**Chlorocebus sabaeus CSK (Tyrosine-protein kinase)**

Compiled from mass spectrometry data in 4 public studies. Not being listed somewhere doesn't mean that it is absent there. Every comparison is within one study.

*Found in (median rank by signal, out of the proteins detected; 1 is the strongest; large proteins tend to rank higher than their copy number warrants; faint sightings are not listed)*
- COS-7 cells — rank 1100 of 7900 (1 study)
- Vero E6 cells — rank 1300 of 5100 (2 studies, 1200 to 1400)
- Vero E6 cells (Chlorocebus sabaeus with Severe acute respiratory syndrome coronavirus 2) — rank 2000 of 4400 (3 studies, 1200 to 2100)